**Homo sapiens TRIP10 (Cdc42-interacting protein 4) (entries 1 to 250 of 751)**

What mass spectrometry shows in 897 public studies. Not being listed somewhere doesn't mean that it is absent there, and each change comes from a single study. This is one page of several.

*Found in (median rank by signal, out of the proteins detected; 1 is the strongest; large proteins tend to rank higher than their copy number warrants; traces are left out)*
• mature monocyte-derived dendritic cells — #320 of 3800 (1 study)
• monocyte-derived mature dendritic cells — #370 of 3900 (1 study)
• renal proximal tubular epithelial cells (Homo sapiens with BK polyomavirus) — #530 of 7500 (1 study)
• renal proximal tubular epithelial cells — #530 of 7500 (1 study)
• monocyte-derived mature dendritic cells (Homo sapiens with Human alphaherpesvirus 2) — #400 of 3900 (1 study)
• cultured adipocytes — #490 of 6000 (1 study)
• mature monocyte-derived dendritic cells (Homo sapiens with human herpesvirus 2) — #410 of 3800 (1 study)
• LM2 cells — #590 of 7400 (1 study)
• monocyte-derived mature dendritic cells (Homo sapiens with Human alphaherpesvirus 1) — #440 of 3900 (1 study)
• urothelial cells (Homo sapiens with BK polyomavirus) — #610 of 7500 (1 study)
• mature monocyte-derived dendritic cells (Homo sapiens with human herpesvirus 1) — #440 of 3800 (1 study)
• urothelial cells — #640 of 7500 (1 study)
• HK-2 cells (Homo sapiens with Severe acute respiratory syndrome coronavirus 2) — #610 of 4300 (1 study)
• EA.hy926 cells — #880 of 7900 (2 studies, 860 to 890)
• bronchial epithelial cells (Homo sapiens with Severe acute respiratory syndrome-related coronavirus) — #730 of 5400 (1 study)
• SK-MEL-28 cells — #1000 of 11000 (1 study)
• bronchial epithelial cells (Homo sapiens with Severe acute respiratory syndrome coronavirus 2) — #830 of 5400 (1 study)
• OECM-1 cells — #930 of 6700 (1 study)
• luminal progenitor cells — #890 of 5800 (1 study)
• SW1990 cells — #990 of 7000 (1 study)
• trophectoderm-like cells — #1100 of 8600 (1 study)
• mesenchymal stem cells — #980 of 6300 (3 studies, 590 to 1700)
• giant cell tumor of bone cells — #1000 of 7000 (1 study)
• OVCAR-8 cells — #990 of 6000 (3 studies, 780 to 1600)
• placenta barrier model — #1100 of 7000 (1 study)
• ACH-3P cells — #690 of 2600 (1 study)
• ABC-1 cells — #790 of 3300 (1 study)
• NCI-H838 cells — #770 of 3100 (1 study)
• SNU-C5 cells (Homo sapiens with Escherichia coli) — #1300 of 9100 (1 study)
• OPM-2 cells — #1200 of 8100 (1 study)
• LPS141 cells — #1100 of 6600 (1 study)
• bronchial epithelial cells — #840 of 3600 (2 studies, 800 to 870)
• fibroblasts (Homo sapiens with Murine respirovirus) — #1200 of 7300 (1 study)
• EGI-1 cells — #1100 of 5800 (1 study)
• low-grade serous ovarian carcinoma cell lines — #1100 of 5500 (1 study)
• OKF6/TERT1 cells — #930 of 4100 (1 study)
• SNU-C5 cells — #1300 of 8000 (1 study)
• intestinal epithelial cell monolayers — #1100 of 5500 (1 study)
• KM12L4a cells — #1100 of 5600 (1 study)
• MRC-5 cells — #1200 of 5900 (1 study)
• DU145 cells — #1200 of 6200 (2 studies)
• lymphoblastoid cells — #930 of 3600 (2 studies, 700 to 1200)
• MRC-5 cells (Homo sapiens with Simian adenovirus Y25 with Severe acute respiratory syndrome coronavirus 2) — #1200 of 5900 (1 study)
• pericytes (Homo sapiens with Human immunodeficiency virus 1 with Severe acute respiratory syndrome coronavirus 2) — #1300 of 6500 (1 study)
• pericytes (Homo sapiens with Severe acute respiratory syndrome coronavirus 2) — #1300 of 6500 (1 study)
• pancreatic cancer cell lines — #940 of 3500 (1 study)
• T24 cells — #1200 of 5700 (3 studies, 990 to 2700)
• pleura — #1200 of 5500 (1 study)
• aortic smooth muscle cells — #1100 of 5300 (1 study)
• kidney tubular epithelial cells — #1500 of 9200 (1 study)
• synovial membrane — #1300 of 7000 (1 study)
• Huh7 cells (Homo sapiens with SARS coronavirus) — #1300 of 6500 (1 study)
• coronary artery endothelial cells — #1100 of 4700 (3 studies, 1000 to 1900)
• NCI-H1975 cells — #1200 of 5500 (2 studies, 1200 to 1300)
• tear fluid — #860 of 2700 (6 studies, 510 to 1100)
• LS180 cells — #1700 of 11000 (1 study)
• colorectal cancer organoids — #1300 of 6200 (3 studies, 1300 to 2000)
• naive pluripotent stem cells — #1100 of 4300 (1 study)
• RCC4 cells — #1400 of 6300 (1 study)
• hTERT RPE-1 cells — #1500 of 7800 (2 studies, 1200 to 1800)
• lung endothelial cells — #1600 of 8500 (1 study)
• esophagus — #1200 of 4600 (4 studies, 1000 to 2300)
• mammary epithelial and breast cancer cell lines — #1200 of 4300 (1 study)
• blood outgrowth endothelial cells — #1600 of 8300 (1 study)
• platelets — #1000 of 3500 (5 studies, 710 to 1800)
• Panc 10.05 cells — #1300 of 5500 (1 study)
• ocular surface — #710 of 1600 (1 study)
• maternal-fetal contact region — #620 of 1200 (1 study)
• MDA-MB-231 cells — #1100 of 4200 (39 studies, middle half 870 to 1400)
• skeletal muscle — #840 of 2200 (13 studies, middle half 740 to 1100)
• trophoblast stem cells — #1300 of 5200 (2 studies, 1200 to 1500)
• blood platelets — #930 of 2600 (4 studies, 840 to 1100)
• ERα-CALUX cells — #1300 of 4700 (1 study)
• BxPC-3 cells — #1100 of 3400 (2 studies)
• HUVEC — #1500 of 6500 (5 studies, 1300 to 2800)
• cardiac endothelial cells — #1700 of 8400 (1 study)
• HLE-B3 cells — #1300 of 4600 (1 study)
• HUVEC-CS cells — #1400 of 5900 (1 study)
• endothelial colony forming cells — #1700 of 8300 (1 study)
• ovarian clear cell carcinoma cells — #1500 of 6100 (1 study)
• A549 cells (Homo sapiens with Simian adenovirus Y25 with Severe acute respiratory syndrome coronavirus 2) — #1500 of 6400 (1 study)
• BT40 cells — #1300 of 4600 (1 study)
• dermal lymphatic endothelial cells — #1300 of 4600 (1 study)
• MD55A3 cells — #1700 of 7700 (1 study)
• SCC13 cells — #1300 of 4400 (1 study)
• GAMG cells — #1600 of 7000 (2 studies, 1000 to 2200)
• kidney endothelial cells — #1800 of 8500 (1 study)
• NCI-H292 cells — #1500 of 6000 (1 study)
• liver endothelial cells — #1800 of 8400 (1 study)
• endometrial organoids — #630 of 1100 (1 study)
• heart left ventricle — #1400 of 5500 (3 studies, 1200 to 2600)
• brain endothelial cells — #1800 of 8500 (1 study)
• dermal microvascular endothelial cells — #1600 of 6700 (2 studies, 1500 to 1600)
• SK-MEL-239 cells — #1300 of 4700 (1 study)
• iPSC-derived cardiomyocytes — #1500 of 6200 (5 studies, 1300 to 3300)
• SiHa cells (Homo sapiens with Human papillomavirus type 16) — #1200 of 3900 (1 study)
• SKOV3-IP1 cells — #1600 of 6300 (1 study)
• embryo — #680 of 1200 (1 study)
• cancer-associated fibroblasts — #1600 of 6700 (2 studies, 1500 to 1800)
• enteroids — #1600 of 6300 (1 study)
• HCT116 cells — #1500 of 5700 (28 studies, middle half 1200 to 1900)
• BT-549 cells — #1500 of 5900 (4 studies, 930 to 2000)
• A549 cells (Homo sapiens with Severe acute respiratory syndrome coronavirus 2) — #1500 of 6000 (2 studies, 1300 to 1800)
• infrarenal aorta — #960 of 2300 (1 study)
• muscle-tendon tissue — #1100 of 3000 (1 study)
• A-498 cells — #1700 of 7400 (1 study)
• type 2 skeletal muscle fibers — #880 of 1900 (1 study)
• NCI-H2030 cells — #1500 of 5600 (2 studies, 1500 to 1600)
• RKO cells — #1500 of 5600 (8 studies, middle half 1200 to 1700)
• amnion — #940 of 2100 (1 study)
• tumor — #1600 of 6200 (1 study)
• bladder cancer cell lines — #1400 of 4900 (1 study)
• MFM223 and MDA-MB-231 cells — #1700 of 6900 (1 study)
• iPSC-derived cardioids — #1400 of 4600 (1 study)
• choroid plexus organoids — #1600 of 6300 (1 study)
• 1321N1 cells — #2200 of 11000 (1 study)
• Huh7 cells (Homo sapiens with MERS coronavirus) — #1700 of 6900 (1 study)
• DKFZ-BT40 cells — #1600 of 5600 (1 study)
• cancer cell lines — #1700 of 6900 (2 studies, 1400 to 2100)
• U-87 MG cells — #1800 of 7400 (3 studies, 1700 to 2600)
• brown adipocytes — #1200 of 3100 (1 study)
• AsPC-1 cells — #1300 of 4000 (3 studies, 1200 to 1400)
• SD-1 cells — #1600 of 5700 (1 study)
• HaCaT cells (Homo sapiens with Human alphaherpesvirus 1) — #1600 of 5800 (1 study)
• coronary artery smooth muscle cells — #1300 of 3600 (2 studies, 1200 to 1300)
• BT-20 cells — #1600 of 6000 (2 studies, 1200 to 2000)
• lentoid bodies — #2000 of 8700 (1 study)
• alveolar type 2 epithelial cells — #1100 of 2600 (1 study)
• 1BR3-hTERT cells — #1800 of 7400 (1 study)
• synovial fibroblasts — #1400 of 4100 (2 studies, 1300 to 1500)
• IGROV1 cells — #1600 of 5200 (1 study)
• pericytes — #1700 of 6500 (1 study)
• H1299 cells — #1900 of 7500 (2 studies, 1400 to 2300)
• KM12C cells — #1800 of 6800 (1 study)
• urine — #1000 of 2300 (1 study)
• MEL202 R625G-DEG cells — #1900 of 7900 (1 study)
• endothelial cells — #1400 of 4300 (1 study)
• SGBS preadipocytes — #1100 of 2600 (1 study)
• colon cancer cells — #1700 of 6100 (1 study)
• T cells — #1500 of 4400 (3 studies, 1100 to 2600)
• fibroblasts (Homo sapiens with human cytomegalovirus) — #1800 of 6600 (1 study)
• skeletal muscle myotubes — #1300 of 3400 (2 studies, 1100 to 1500)
• soleus muscle — #1500 of 4700 (2 studies, 960 to 2100)
• H460 cells — #1800 of 6500 (1 study)
• intestinal organoid monolayers (Homo sapiens with microbial community) — #1800 of 6300 (1 study)
• SNU-387 cells — #1800 of 6300 (2 studies, 1400 to 2100)
• U2OS cells — #1600 of 5200 (18 studies, middle half 1300 to 1900)
• cervical squamous cell carcinoma cells — #1800 of 6300 (1 study)
• HFFF-TERT fibroblasts — #1900 of 6900 (2 studies, 1300 to 2500)
• skeletal muscle fibers — #1100 of 2300 (6 studies, 680 to 1400)
• MDA-MB-468 cells — #1700 of 5600 (5 studies, 920 to 2600)
• metastatic pancreatic ductal adenocarcinoma tumor — #1900 of 7000 (1 study)
• HT-29 cells — #2100 of 8300 (4 studies, 1900 to 3000)
• EBC-1 cells — #1600 of 5000 (2 studies, 840 to 2400)
• skin — #1600 of 4700 (5 studies, 1200 to 3100)
• H441 cells — #2100 of 7700 (2 studies, 1600 to 2500)
• RC-K8 cells — #2100 of 7800 (1 study)
• cholangiocytes — #2000 of 7500 (1 study)
• esophageal epithelium — #1200 of 2500 (1 study)
• HFFF-TERT fibroblasts (Homo sapiens with Vaccinia virus) — #2000 of 6900 (2 studies, 1300 to 2700)
• Calu-3 cells (Homo sapiens with Severe acute respiratory syndrome coronavirus 2) — #2000 of 7400 (4 studies, 930 to 2400)
• BeWo b30 cells — #1500 of 4000 (1 study)
• SK-N-SH cells (Homo sapiens with Severe acute respiratory syndrome coronavirus 2) — #1600 of 4600 (1 study)
• interventricular septum — #1700 of 5400 (1 study)
• right atrium — #1700 of 5200 (2 studies, 1200 to 2200)
• hESC-derived organoids — #2000 of 7200 (1 study)
• Huh7 cells — #2000 of 7300 (10 studies, middle half 1600 to 2500)
• DKFZ-BT66 cells — #1800 of 5700 (1 study)
• visceral adipose tissue — #1200 of 2500 (1 study)
• WI-38 cells — #1200 of 2500 (1 study)
• LP-1 cells — #2200 of 8100 (1 study)
• HCT-15 cells — #1800 of 5900 (2 studies, 870 to 2800)
• SK-MEL-147 cells — #2100 of 8000 (1 study)
• HFF-1 cells — #1700 of 4700 (4 studies, 1000 to 2500)
• umbilical vein endothelial cells — #1800 of 5600 (4 studies, 1300 to 3200)
• hepatic progenitor cells — #1400 of 3400 (1 study)
• skin fibroblasts — #1600 of 4300 (8 studies, middle half 1400 to 2400)
• A549 cells — #1900 of 6300 (26 studies, middle half 1500 to 2300)
• osteoblasts — #2100 of 7100 (1 study)
• HFFF2 cells (Homo sapiens with Human betaherpesvirus 5) — #2000 of 6800 (1 study)
• LX-2 cells — #2100 of 7300 (2 studies, 1800 to 2400)
• Caco-2 cells — #1800 of 5200 (5 studies, 1200 to 2700)
• nasal epithelium ALI culture (Homo sapiens with Severe acute respiratory syndrome coronavirus 2) — #1600 of 4300 (1 study)
• KBM-7 cells — #2100 of 7500 (1 study)
• H1688 cells — #1100 of 2200 (1 study)
• MIA PaCa-2 cells — #1800 of 5200 (9 studies, middle half 1300 to 2100)
• epithelial cells — #1300 of 2900 (1 study)
• HaCaT cells — #2100 of 7100 (4 studies, 1700 to 2200)
• pancreatic stellate cells — #1300 of 2600 (2 studies, 720 to 1800)
• SCaBER cells — #1800 of 5400 (1 study)
• MEG-01 cells — #2100 of 7300 (2 studies, 1900 to 2300)
• Huh7 cells (Homo sapiens with Severe acute respiratory syndrome coronavirus 2) — #1900 of 5900 (2 studies, 1200 to 2600)
• NCI-H1568 cells — #2100 of 7200 (1 study)
• A549-ACE2 cells (Homo sapiens with Severe acute respiratory syndrome coronavirus 2) — #1900 of 6000 (2 studies, 950 to 2900)
• pancreatic cancer cells — #2100 of 7000 (2 studies, 1500 to 2700)
• iPSC-derived retinal pigment epithelium — #2200 of 7600 (1 study)
• pancreatic stroma — #1800 of 5300 (1 study)
• NCH82 cells — #1300 of 2600 (1 study)
• PC-3 cells — #2000 of 6600 (8 studies, middle half 1800 to 2600)
• SK-OV-3 cells — #1600 of 3900 (5 studies, 840 to 2800)
• epidermis — #1100 of 1900 (1 study)
• MNT-1 cells — #1900 of 5800 (2 studies, 1500 to 2400)
• UT-7 cells — #1900 of 5900 (1 study)
• PL45 cells — #1300 of 2500 (1 study)
• iPSC-derived cardiomyocyte differentiation culture — #1700 of 4400 (1 study)
• ARPE-19 cells — #2100 of 6600 (2 studies, 1800 to 2300)
• pancreatic duct-like organoids — #1800 of 5200 (2 studies, 1300 to 2400)
• skin organoid epidermis — #2100 of 7100 (1 study)
• HPNE cells — #1800 of 4900 (1 study)
• H4 neuroglioma cells — #1500 of 3500 (1 study)
• dermal fibroblasts — #1900 of 5700 (9 studies, middle half 1200 to 2100)
• cardiac microtissue — #1500 of 3300 (1 study)
• A1847 cells — #1700 of 4400 (1 study)
• type 1 skeletal muscle fibers — #1100 of 1900 (1 study)
• limbal epithelial stem cells — #1700 of 4100 (1 study)
• HGEK-16 gingival keratinocytes (Homo sapiens with Aggregatibacter aphrophilus) — #1500 of 3300 (1 study)
• pancreatic tumor — #2400 of 8200 (2 studies, 2100 to 2600)
• lung — #2000 of 5800 (3 studies, 1800 to 2800)
• myoblasts — #1500 of 3400 (1 study)
• HGEK-16 gingival keratinocytes (Homo sapiens with Aggregatibacter aphrophilus with Aggregatibacter actinomycetemcomitans) — #1500 of 3300 (1 study)
• myoblasts (Homo sapiens with Zika virus) — #1500 of 3300 (1 study)
• CHME3 cells — #1600 of 3800 (1 study)
• pancreatic neuroendocrine neoplasm — #2200 of 7000 (1 study)
• SQ20B cells — #1500 of 3200 (1 study)
• H292 cells — #1100 of 1700 (1 study)
• LS1034 cells — #2300 of 7900 (1 study)
• bone marrow mesenchymal stem cells — #2000 of 5500 (2 studies, 1800 to 2100)
• OVSAHO cells — #1900 of 5000 (1 study)
• nasal epithelium ALI culture — #1700 of 4300 (1 study)
• subcutaneous adipose tissue — #1800 of 4800 (2 studies, 1600 to 2000)
• hepatocyte-like cells — #1500 of 3300 (1 study)
• A549-ACE2 cells — #2000 of 6000 (2 studies, 1000 to 3100)
• Hs 578T cells — #2000 of 5600 (2 studies, 1100 to 2800)
• occipital artery — #1700 of 4200 (1 study)
• kidney tubulointerstitium — #2200 of 6800 (1 study)
• nasal mucosa — #1700 of 4000 (1 study)
• Caco-2 cells (Homo sapiens with Severe acute respiratory syndrome coronavirus 2) — #1900 of 5100 (4 studies, 1100 to 2100)
• Panc-1 cells — #2100 of 6200 (6 studies, 1400 to 2900)
• tumor pericytes — #2000 of 5600 (1 study)
• HFE145 cells — #1300 of 2400 (1 study)
• QH cells — #1600 of 3500 (1 study)
• Caki-1 cells — #1300 of 2200 (1 study)
• MDA-MB-436 cells — #1100 of 1600 (1 study)
• HGEK-16 gingival keratinocytes — #1500 of 3100 (1 study)
• A549-hACE2 cells (Homo sapiens with Severe acute respiratory syndrome coronavirus 2) — #2200 of 6700 (1 study)
• KM12SM cells — #2200 of 6700 (1 study)
• myocardium — #1400 of 2800 (1 study)
• iPSC-derived astrocytes (Homo sapiens with JC polyomavirus) — #2400 of 7600 (1 study)
• HBEC3-KT cells — #1900 of 4600 (1 study)
• induced pluripotent stem cells — #2400 of 7700 (14 studies, middle half 2200 to 3100)